Title: Homo sapiens EIF1AX (Eukaryotic translation initiation factor 1A, X-chromosomal) (entries 1 to 284 of 568)

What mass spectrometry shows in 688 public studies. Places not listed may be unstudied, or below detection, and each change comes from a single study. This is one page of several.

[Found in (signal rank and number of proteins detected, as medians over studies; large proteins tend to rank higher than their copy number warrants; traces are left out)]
  T-ALL cells | #260 of 7500 (1 study)
  T-REx-293 cells | #300 of 8900 (1 study)
  MV4-11 cells | #330 of 7400 (3 studies, 310 to 4200)
  MFM223 and MDA-MB-231 cells | #330 of 6900 (1 study)
  telencephalic organoids | #310 of 5900 (1 study)
  Flp-In T-REx 293 cells | #420 of 8300 (1 study)
  NLF cells | #300 of 3600 (1 study)
  A375R cells | #420 of 5600 (1 study)
  Merkel cell carcinoma xenograft tumor (Homo sapiens with Mus musculus) | #580 of 11000 (1 study)
  luminal progenitor cells | #430 of 5800 (1 study)
  Ishikawa cells | #480 of 6800 (1 study)
  aortic smooth muscle cells | #430 of 5300 (1 study)
  colon cancer cells | #470 of 6100 (1 study)
  OV81.2 cells | #520 of 7200 (1 study)
  double-positive cells | #480 of 5800 (1 study)
  pluripotent stem cells | #490 of 5600 (1 study)
  metastatic pancreatic ductal adenocarcinoma tumor | #550 of 7000 (1 study)
  KMS-34 cells | #460 of 4700 (1 study)
  SW480 cells | #560 of 6700 (6 studies, 480 to 980)
  MelJuSo cells | #570 of 6700 (1 study)
  AMO-1 cells | #510 of 5300 (1 study)
  JSQ-3 cells | #410 of 3300 (1 study)
  neurons | #550 of 5800 (1 study)
  SW620 cells | #520 of 5000 (6 studies, 270 to 1800)
  NBL-S cells | #460 of 3900 (1 study)
  EGI-1 cells | #560 of 5800 (1 study)
  GSC456 glioblastoma stem cells | #620 of 7000 (1 study)
  A549 cells (Homo sapiens with Influenza A virus) | #730 of 8800 (2 studies, 170 to 1300)
  HEK293 cells | #680 of 7600 (20 studies, middle half 360 to 910)
  293T cells (Homo sapiens with Severe acute respiratory syndrome coronavirus 2) | #680 of 7600 (1 study)
  RPMI-8226 cells | #620 of 6200 (2 studies, 510 to 720)
  lymphoma cell lines | #750 of 9100 (1 study)
  KM12 cells | #650 of 6700 (1 study)
  U937 cells | #660 of 6400 (3 studies, 370 to 770)
  OPM-2 cells | #740 of 8100 (1 study)
  KM12C cells | #700 of 6800 (1 study)
  LUHMES cells | #590 of 4700 (2 studies, 370 to 800)
  K562 cells | #730 of 7000 (13 studies, middle half 540 to 960)
  LS174T cells | #600 of 4700 (2 studies, 490 to 720)
  pancreatic cancer cells | #730 of 7000 (2 studies, 610 to 860)
  KM12SM cells | #720 of 6700 (1 study)
  AC16 cells | #730 of 6500 (2 studies, 680 to 780)
  SW48 cells | #530 of 3400 (1 study)
  prostate cancer organoids | #780 of 7100 (1 study)
  dermal fibroblasts | #700 of 5700 (5 studies, 440 to 2100)
  RC-K8 cells | #830 of 7800 (1 study)
  chorionic villus | #240 of 680 (1 study)
  U1 cells (Homo sapiens with Human immunodeficiency virus 1) | #760 of 6400 (1 study)
  293T cells | #700 of 5400 (2 studies, 690 to 710)
  A431 cells | #860 of 8000 (2 studies, 740 to 980)
  umbilical vein endothelial cells | #710 of 5400 (3 studies, 640 to 1300)
  adrenal gland | #770 of 6300 (1 study)
  brain organoids (Homo sapiens with Oropouche virus) | #710 of 5200 (1 study)
  glioblastoma stem cells | #580 of 3400 (1 study)
  A549-ACE2 cells (Homo sapiens with Severe acute respiratory syndrome coronavirus 2) | #740 of 5500 (2 studies, 720 to 750)
  MIA PaCa-2 cells | #740 of 5600 (6 studies, 560 to 2000)
  RKO cells | #840 of 7000 (5 studies, 620 to 1800)
  HLE-B3 cells | #690 of 4600 (1 study)
  SK-N-BE(2) cells | #840 of 6800 (2 studies, 510 to 1200)
  neural stem cell spheroids | #530 of 2600 (1 study)
  MM.1S cells | #760 of 5400 (4 studies, 540 to 2100)
  LX-2 cells | #890 of 7300 (2 studies, 740 to 1000)
  SW1463 cells | #970 of 8600 (1 study)
  NCI-H1975 cells | #940 of 7900 (1 study)
  glioma stem cells | #900 of 7000 (3 studies, 730 to 1700)
  MCF7 and T47D cells | #920 of 7400 (1 study)
  Huh7 cells | #920 of 7400 (9 studies, middle half 620 to 1300)
  BT40 cells | #740 of 4600 (1 study)
  Jurkat cells | #890 of 6700 (10 studies, middle half 570 to 2100)
  PSN1 cells | #1000 of 8900 (1 study)
  cholangiocytes | #950 of 7500 (1 study)
  H460 cells | #760 of 4800 (2 studies, 750 to 770)
  ovarian tumor | #1000 of 8900 (1 study)
  lung tumor | #900 of 6600 (3 studies, 650 to 2200)
  HEK293T cells | #870 of 6000 (24 studies, middle half 580 to 1300)
  Ramos cells | #750 of 4500 (3 studies, 630 to 960)
  Caco-2 cells | #920 of 6800 (3 studies, 670 to 960)
  EBC-1 cells | #790 of 5000 (2 studies, 780 to 800)
  H1299 cells | #960 of 7300 (3 studies, 690 to 2600)
  skin fibroblasts | #850 of 5700 (3 studies, 130 to 1600)
  OVCAR-8 cells | #880 of 6000 (1 study)
  SQ20B cells | #650 of 3200 (1 study)
  A549-ACE2 cells (Homo sapiens with Severe acute respiratory syndrome-related coronavirus) | #790 of 4800 (1 study)
  neural progenitor cells | #880 of 5700 (5 studies, 350 to 1500)
  Hs 578T cells | #880 of 5800 (1 study)
  A549-ACE2 cells | #850 of 5300 (2 studies, 790 to 910)
  QBI-293 cells | #980 of 7000 (1 study)
  ES-2 cells | #820 of 4800 (1 study)
  AGS cells | #860 of 5300 (3 studies, 620 to 2900)
  SNU-423 cells | #970 of 6600 (1 study)
  A2780 cells | #1000 of 7300 (3 studies, 990 to 4100)
  OECM-1 cells | #980 of 6700 (1 study)
  LP-1 cells | #1100 of 8100 (1 study)
  HEK293 Flp-In cells | #1100 of 8400 (1 study)
  cancer cell lines | #980 of 6600 (1 study)
  A549 cells | #980 of 6400 (21 studies, middle half 580 to 1500)
  A549 cells (Homo sapiens with Simian adenovirus Y25 with Severe acute respiratory syndrome coronavirus 2) | #980 of 6400 (1 study)
  AML cells | #970 of 6300 (2 studies, 410 to 1500)
  THP-1 macrophages | #890 of 5200 (8 studies, middle half 600 to 1900)
  adipose-derived stem cells | #690 of 3100 (1 study)
  Caco-2 cells (Homo sapiens with Severe acute respiratory syndrome coronavirus 2) | #900 of 5200 (3 studies, 670 to 2100)
  CHLA-266 cells | #650 of 2700 (1 study)
  MOLT-4 cells | #990 of 6100 (1 study)
  MDA-MB-231 cells | #950 of 5700 (19 studies, middle half 740 to 1800)
  CD8+ T cells | #690 of 2900 (1 study)
  NCI-H660 cells | #1300 of 9500 (1 study)
  mammary xenograft tumor (Homo sapiens with Mus musculus) | #1200 of 8100 (1 study)
  iPSC-derived podocytes | #750 of 3400 (1 study)
  mesenchymal stem cells | #1000 of 6300 (3 studies, 780 to 1100)
  C-28/I2 cells | #810 of 3800 (1 study)
  A375 cells | #1000 of 6400 (8 studies, middle half 750 to 1300)
  JHOC-5 cells | #1100 of 6900 (2 studies, 940 to 1200)
  SK-BR-3 cells | #990 of 5700 (2 studies, 220 to 1800)
  patient-derived glioblastoma cells | #840 of 4100 (1 study)
  Panc-1 cells | #1100 of 7200 (4 studies, 890 to 2600)
  HMC3 cells | #1200 of 8100 (2 studies, 860 to 1500)
  BT-549 cells | #1100 of 7000 (3 studies, 1000 to 2000)
  Huh7 cells (Homo sapiens with SARS coronavirus) | #1100 of 6500 (1 study)
  CHME3 cells | #820 of 3800 (1 study)
  Huh7 cells (Homo sapiens with MERS coronavirus) | #1100 of 6900 (1 study)
  Huh7 cells (Homo sapiens with Severe acute respiratory syndrome coronavirus 2) | #1000 of 5900 (2 studies, 1000 to 1100)
  RPTEC/TERT1 cells | #860 of 4000 (1 study)
  cultured cancer cells | #1200 of 8300 (1 study)
  tumor | #1100 of 6200 (1 study)
  LNCaP cells | #1100 of 6700 (3 studies, 920 to 2200)
  T cells | #870 of 4000 (5 studies, 290 to 1600)
  SH-SY5Y cells | #1200 of 8000 (8 studies, middle half 860 to 1900)
  gastric cancer cell lines | #1200 of 7500 (1 study)
  iPSC-derived midbrain progenitor cells | #1100 of 6700 (1 study)
  HMy2.C1R cells | #1200 of 7700 (1 study)
  T47D cells | #1100 of 5600 (5 studies, 860 to 2400)
  podocytes | #760 of 2900 (1 study)
  U251 cells | #1000 of 5400 (3 studies, 820 to 1200)
  BE(2)-C cells | #1000 of 5400 (2 studies, 370 to 1700)
  IGROV1 cells | #1000 of 5200 (1 study)
  iPSC-derived myoblasts | #1100 of 5700 (1 study)
  SCC61 cells | #820 of 3300 (1 study)
  HT-29 cells | #1200 of 6800 (5 studies, 550 to 2000)
  UM-UC-3 cells | #1000 of 5200 (1 study)
  articular chondrocytes | #1200 of 7200 (1 study)
  MCF-7 cells | #1200 of 6400 (17 studies, middle half 700 to 1400)
  iPSC-derived cardiac cells | #1200 of 6800 (1 study)
  BeWo b30 cells | #930 of 4000 (1 study)
  induced pluripotent stem cells | #1200 of 6700 (12 studies, middle half 770 to 1300)
  stratum corneum | #880 of 3500 (1 study)
  SW480 and SW620 cells | #890 of 3700 (1 study)
  A549 cells (Homo sapiens with Human adenovirus C serotype 5) | #1100 of 5600 (1 study)
  HepG2 cells | #1200 of 6700 (15 studies, middle half 920 to 2000)
  U-87 MG cells | #1100 of 5200 (4 studies, 750 to 1300)
  H441 cells | #1300 of 7600 (3 studies, 980 to 2900)
  PC-3 cells | #1200 of 6300 (4 studies, 440 to 1700)
  MEL202 R625G-DEG cells | #1300 of 7900 (1 study)
  hTERT RPE-1 cells | #1300 of 7800 (2 studies, 420 to 2200)
  ECRF24 cells | #870 of 3300 (1 study)
  GAMG cells | #1300 of 7400 (1 study)
  ascending colon | #730 of 2300 (1 study)
  low-grade serous ovarian carcinoma cell lines | #1100 of 5500 (1 study)
  A-498 cells | #880 of 3300 (1 study)
  bone marrow plasma cells | #1100 of 4900 (2 studies, 390 to 1800)
  prostate cancer cells | #1400 of 8400 (2 studies, 640 to 2200)
  MCF10A cells | #1200 of 6300 (7 studies, 400 to 4000)
  colorectal cancer organoids | #1200 of 6200 (3 studies, 980 to 1500)
  intermediate monocytes | #1000 of 4100 (1 study)
  trophectoderm-like cells | #1500 of 8600 (1 study)
  peripheral blood leukemia cells | #1200 of 5600 (3 studies, 1200 to 1400)
  SU.86.86 cells | #1400 of 7900 (1 study)
  MEG-01 cells | #1300 of 7300 (2 studies, 490 to 2200)
  H1975 cells | #870 of 3000 (1 study)
  coronary artery smooth muscle cells | #980 of 3800 (1 study)
  HEL cells | #1200 of 5500 (1 study)
  CD34+ hematopoietic stem/progenitor cells | #1300 of 7000 (1 study)
  CD34+ bone marrow cells | #1000 of 4100 (1 study)
  SK-MEL-147 cells | #1400 of 8000 (1 study)
  BT-20 cells | #1500 of 8100 (1 study)
  OKF6/TERT1 cells | #1000 of 4100 (1 study)
  OCI cells | #880 of 2900 (1 study)
  C-33 A cells | #600 of 1400 (1 study)
  HAP1 cells | #1400 of 7100 (6 studies, 360 to 3600)
  OV231 cells | #1400 of 7200 (1 study)
  SNU-387 cells | #1300 of 6300 (2 studies, 830 to 1800)
  embryoid bodies | #1400 of 7200 (1 study)
  3D bone model | #960 of 3300 (1 study)
  Calu-3 cells (Homo sapiens with Severe acute respiratory syndrome coronavirus 2) | #1400 of 7400 (4 studies, 860 to 2000)
  foreskin fibroblasts | #1400 of 7200 (1 study)
  renal proximal tubular epithelial cells | #1500 of 7500 (1 study)
  bone marrow mesenchymal stromal cells | #1300 of 5800 (1 study)
  iPSC-derived neurons | #1300 of 5600 (4 studies, 940 to 1700)
  Caki-2 cells | #970 of 3300 (1 study)
  urothelial cells | #1500 of 7500 (1 study)
  HCT116 cells | #1400 of 6700 (19 studies, middle half 1100 to 1700)
  NCI-H2030 cells | #1400 of 6200 (1 study)
  olfactory mucosa | #990 of 3300 (1 study)
  chronic lymphocytic leukemia cells | #1000 of 3600 (2 studies, 760 to 1300)
  oral squamous cell carcinoma | #1200 of 4600 (1 study)
  cultured breast cell line | #1400 of 6900 (1 study)
  LGG275 astrocytoma cells | #1300 of 5300 (1 study)
  ovarian clear cell carcinoma cells | #1400 of 6100 (1 study)
  urothelial cells (Homo sapiens with BK polyomavirus) | #1500 of 7500 (1 study)
  BLM cells | #1500 of 7700 (1 study)
  oocytes | #760 of 1900 (1 study)
  renal proximal tubular epithelial cells (Homo sapiens with BK polyomavirus) | #1500 of 7500 (1 study)
  HSMM-C3 cells | #1100 of 4100 (1 study)
  gingival fibroblasts (Homo sapiens with Human alphaherpesvirus 1) | #1300 of 5200 (1 study)
  VL-17A cells | #1400 of 6100 (1 study)
  brain endothelial cells | #1600 of 8500 (1 study)
  Huh1 cells | #1400 of 5900 (2 studies, 880 to 1800)
  iPSC-derived midbrain dopaminergic neurons | #1500 of 6800 (2 studies, 1200 to 1800)
  SNU-C5 cells (Homo sapiens with Escherichia coli) | #1700 of 9100 (1 study)
  IMR-32 cells | #1000 of 3200 (1 study)
  lung endothelial cells | #1700 of 8500 (1 study)
  cardiac fibroblasts | #1000 of 3200 (2 studies, 950 to 1100)
  AML blasts | #1400 of 5800 (2 studies, 1300 to 1400)
  HFFF2 cells (Homo sapiens with Human betaherpesvirus 5) | #1500 of 6800 (1 study)
  ovarian carcinoma | #1200 of 4400 (1 study)
  Hep3B2.1-7 cells | #1500 of 6600 (1 study)
  adipocytes | #1000 of 3000 (1 study)
  bone marrow mesenchymal progenitor cells | #1100 of 3500 (1 study)
  THP-1 cells | #1300 of 4800 (9 studies, middle half 990 to 2200)
  fibroblasts (Homo sapiens with human cytomegalovirus) | #1500 of 6600 (1 study)
  SNU-C5 cells | #1600 of 8000 (1 study)
  internal thoracic artery endothelial cells | #1000 of 3000 (1 study)
  embryonic stem cells | #1800 of 9000 (3 studies, 1400 to 3600)
  HFFF-TERT fibroblasts (Homo sapiens with Human betaherpesvirus 5) | #1600 of 7000 (2 studies, 1400 to 1700)
  KYSE-270 cells | #1700 of 8300 (1 study)
  endothelial colony forming cells | #1700 of 8300 (1 study)
  ACHN cells | #1100 of 3400 (1 study)
  HaCaT cells | #1700 of 8400 (3 studies, 1500 to 5200)
  SeAx cells | #1100 of 3500 (1 study)
  aortic endothelial cells | #1700 of 8600 (1 study)
  cancer-associated fibroblasts | #1500 of 6700 (2 studies, 1500 to 1600)
  tear fluid | #1000 of 3100 (4 studies, 660 to 1900)
  H226 cells | #1100 of 3100 (1 study)
  meibomian gland carcinoma cells | #1200 of 3800 (1 study)
  esophagus | #1500 of 5800 (3 studies, 700 to 2500)
  OVSAHO cells | #1400 of 5000 (1 study)
  kidney organoids | #1200 of 3800 (2 studies, 1100 to 1300)
  SK-HEP-1 cells | #1200 of 3600 (1 study)
  NIH:OVCAR-3 cells | #1400 of 4900 (1 study)
  frontal lobe | #1100 of 3000 (1 study)
  peripheral blood AML blasts | #1500 of 5500 (1 study)
  BxPC-3 cells | #1100 of 3400 (2 studies, 1100 to 1200)
  synovial fibroblasts | #1500 of 6000 (1 study)
  epidermal keratinocytes | #720 of 1300 (1 study)
  myotubes | #1400 of 4800 (1 study)
  PEO1 cells | #1600 of 6300 (1 study)
  HaCaT cells (Homo sapiens with Human alphaherpesvirus 1) | #1500 of 5800 (1 study)
  Caki-1 cells | #1100 of 2800 (2 studies)
  LNCaP-abl cells | #870 of 1900 (1 study)
  HFFF-TERT fibroblasts (Homo sapiens with Vaccinia virus) | #1700 of 6900 (2 studies, 1500 to 1900)
  SCC-25 cells | #1100 of 3300 (1 study)
  BT12 cells | #980 of 2400 (1 study)
  iPSC-derived neural cells | #1800 of 8300 (1 study)
  cartilage chondrocytes | #1100 of 3100 (1 study)
  H4 cells | #1400 of 5100 (1 study)
  tumor pericytes | #1500 of 5600 (1 study)
  HFFF-TERT fibroblasts | #1700 of 6900 (2 studies, 1500 to 1900)
  monocyte-derived macrophages | #1600 of 5800 (4 studies, 1200 to 2200)
  Kasumi-1 cells | #1400 of 4300 (2 studies, 1200 to 1500)
  HFFF2 cells | #1700 of 6700 (1 study)
  astrocytes (Homo sapiens with Severe acute respiratory syndrome coronavirus 2) | #1500 of 5600 (1 study)
  astrocytes (Homo sapiens with Human immunodeficiency virus 1 with Severe acute respiratory syndrome coronavirus 2) | #1500 of 5600 (1 study)
  blood | #1200 of 3400 (1 study)
  Calu-3 cells | #1800 of 7400 (2 studies, 1300 to 2300)
  brainstem organoids | #1100 of 3000 (1 study)
  BPH1 cells | #830 of 1600 (1 study)
  92-1 cells | #1100 of 2900 (1 study)
  22Rv1 cells | #1500 of 5200 (3 studies, 880 to 1700)
  N/TERT keratinocytes | #1400 of 4700 (1 study)
  SiHa cells | #800 of 1400 (1 study)
  SUP-T1 cells | #1100 of 2700 (2 studies, 470 to 1700)
  pancreatic stellate cells | #1400 of 4200 (1 study)
  midbrain organoids | #1700 of 6300 (1 study)
  iPS cells | #1300 of 3800 (4 studies, 1000 to 2900)
  monocytes | #1200 of 3000 (1 study)
  neural stem cells | #2000 of 8400 (2 studies, 810 to 3100)
  skin | #1500 of 4700 (5 studies, 1200 to 3100)
  RH36 cells | #1400 of 4300 (1 study)
  neuroepithelial stem cells | #1200 of 3200 (1 study)
  DLD-1 cells | #1600 of 5200 (6 studies, 670 to 3500)
  SUM159PT cells | #1700 of 6000 (4 studies, 380 to 2700)
  NCI-H292 cells | #990 of 2000 (1 study)
  naive pluripotent stem cells | #1400 of 4300 (1 study)
  T2 cells | #1500 of 4700 (1 study)
  HK-2 cells | #1500 of 4600 (2 studies, 1000 to 2000)